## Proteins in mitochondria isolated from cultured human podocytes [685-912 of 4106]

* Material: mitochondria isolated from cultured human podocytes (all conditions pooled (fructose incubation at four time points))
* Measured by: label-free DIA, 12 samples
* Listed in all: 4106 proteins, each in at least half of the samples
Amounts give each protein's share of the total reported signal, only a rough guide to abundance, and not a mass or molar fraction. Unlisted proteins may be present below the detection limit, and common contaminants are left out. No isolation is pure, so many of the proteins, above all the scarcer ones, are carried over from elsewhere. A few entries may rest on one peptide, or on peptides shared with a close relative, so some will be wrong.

CPT2: 0.029%; MTMR11: 0.029%; TST: 0.029%; ILF3/STRBP: 0.029%; SPTLC1: 0.029%; GNA11: 0.029%; FAF2: 0.029%; SURF1: 0.029%; MRPL30: 0.029%; EZR: 0.029%; RPL9: 0.029%; GOLM1: 0.029%; SEPTIN7/SEPTIN14: 0.029%; MYH10/MYH14: 0.029%; SLC29A1: 0.029%; CCT6A: 0.029%; RPS3A: 0.028%; PTCD3: 0.028%; NUCB1: 0.028%; ATAD1: 0.028%; GOLT1B: 0.028%; RPL21: 0.028%; NDUFA6: 0.028%.
RBMX/RBMXL1: 0.028%; NECTIN2: 0.028%; RPS9: 0.028%; ERP44: 0.028%; RPL22: 0.028%; TMED5: 0.028%; APP: 0.028%; APOOL: 0.028%; DNAJB11: 0.028%; AP2B1/AP1B1: 0.028%; MRPL33: 0.028%; GBA1: 0.027%; FN1: 0.027%; BPNT2: 0.027%; FASTKD2: 0.027%; RPA1: 0.027%; SAA1/SAA2: 0.027%; ECE1: 0.027%; PCMT1: 0.027%; PAFAH1B1: 0.027%; FAM3C: 0.027%; CNP: 0.027%; LACTB2: 0.027%.
DHCR24: 0.027%; TMEM30B/TMEM30A: 0.027%; TFB1M: 0.027%; NAXE: 0.027%; ASPH: 0.027%; POLDIP2: 0.027%; EMC7: 0.027%; RPLP0: 0.026%; MRM3: 0.026%; TARS2: 0.026%; GLRX5: 0.026%; SEC61A1/SEC61A2: 0.026%; LAMP2: 0.026%; LMF2: 0.026%; SNTB2: 0.026%; RPL10/RPL10L: 0.026%; RPL18A: 0.026%; PTRH2: 0.026%; TMEM160: 0.026%; PARP1: 0.026%; ISCU: 0.026%; PRPF19: 0.026%; MRPL2: 0.026%.
SDF2: 0.026%; DSG2: 0.026%; HARS2: 0.026%; ACTR3: 0.026%; SEC11A: 0.026%; DMAC2L: 0.026%; MTDH: 0.025%; HMGCL: 0.025%; SPCS3: 0.025%; MACROD1: 0.025%; ARPC5: 0.025%; GSTZ1: 0.025%; STT3A: 0.025%; ITGA6: 0.025%; ISOC2: 0.025%; DDX39A/DDX39B: 0.025%; SEPTIN9: 0.025%; MOGS: 0.025%; IGF2R: 0.025%; ABCD3: 0.025%; PKM: 0.025%; MPC2: 0.025%; MANF: 0.025%.
POR: 0.025%; RAB13: 0.025%; MECR: 0.025%; TFB2M: 0.025%; PRKDC: 0.025%; TCP1: 0.025%; MTFP1: 0.025%; RNPS1: 0.025%; DHX30: 0.025%; ACSF2: 0.024%; BNIP3: 0.024%; CLPB: 0.024%; ALDH5A1: 0.024%; PLOD1: 0.024%; PTK7: 0.024%; RPS19: 0.024%; BCKDHA: 0.024%; SLC1A4: 0.024%; IER3IP1: 0.024%; DTYMK: 0.024%; MLEC: 0.024%; RHOG: 0.024%; CD99: 0.024%.
NCL: 0.024%; GPT2: 0.024%; DEK: 0.024%; SLC25A20: 0.024%; ITGB5: 0.024%; AP2A1: 0.024%; TMEM123: 0.024%; GATC: 0.024%; DHRS7B: 0.024%; DMAC2: 0.024%; SLC25A19: 0.024%; DDB1: 0.024%; TPP1: 0.024%; GLIPR2: 0.024%; CMTM6: 0.023%; COX7C: 0.023%; CEMIP2: 0.023%; TMEM258: 0.023%; CARD19: 0.023%; CTTN: 0.023%; RPS16: 0.023%; ACTR2: 0.023%; LDHB: 0.023%.
TAMM41: 0.023%; RTN4IP1: 0.023%; HP1BP3: 0.023%; EARS2: 0.023%; EFTUD2: 0.023%; HAS1: 0.023%; RAB3B: 0.023%; EI24: 0.023%; LMO7: 0.023%; CEP85L: 0.023%; PTPMT1: 0.023%; GALNT3: 0.023%; PISD: 0.023%; RPS2: 0.023%; B3GAT3/B3GAT2: 0.023%; DUT: 0.023%; CCDC47: 0.023%; SNRPD3: 0.023%; ARL8A/ARL8B: 0.022%; RAP2A/RAP2B/RAP2C: 0.022%; RPL19: 0.022%; VMA21: 0.022%; M6PR: 0.022%.
MAGT1: 0.022%; EPB41L3: 0.022%; PEX14: 0.022%; TIMM23/TIMM23B: 0.022%; BRI3BP: 0.022%; TJP2: 0.022%; ROMO1: 0.022%; KHDRBS1: 0.022%; DDX21: 0.022%; RPL28: 0.022%; YWHAZ: 0.022%; RALYL: 0.022%; EPHX1: 0.022%; PLXNB2: 0.022%; MRPS30: 0.022%; ACADSB: 0.022%; EIF4A1/EIF4A2: 0.022%; AP2M1: 0.022%; PTGFRN: 0.022%; KTN1: 0.022%; OXLD1: 0.022%; BAK1: 0.022%; MT-ATP6: 0.022%.
B4GALT1: 0.021%; UTRN: 0.021%; KHSRP: 0.021%; SART1: 0.021%; PROCR: 0.021%; AARS2: 0.021%; MRPL14: 0.021%; RBBP7: 0.021%; CSTF3: 0.021%; CYBRD1: 0.021%; ERGIC1: 0.021%; AP2S1: 0.021%; RAI14: 0.021%; NDUFV3: 0.021%; FASTKD5: 0.021%; FAS: 0.021%; PPOX: 0.021%; FAU: 0.021%; MRPS21: 0.021%; PDK1: 0.021%; ARPC5L: 0.021%; BAX: 0.021%; LRRC7: 0.021%.
DAD1: 0.021%; PTPN1: 0.021%; PDPR: 0.021%; MPZL1: 0.021%; EGFR: 0.021%; PET100: 0.021%; GOSR1: 0.021%; RBM3: 0.021%; SLC4A7: 0.021%; EMD: 0.021%; MRPL52: 0.021%; BASP1: 0.02%; NOMO1/NOMO2/NOMO3: 0.02%; DHODH: 0.02%; HNRNPDL: 0.02%; TMEM214: 0.02%; PTPRJ: 0.02%; SRP9: 0.02%; RPS3: 0.02%; MRPL42: 0.02%; SEPTIN6/SEPTIN8/SEPTIN11: 0.02%.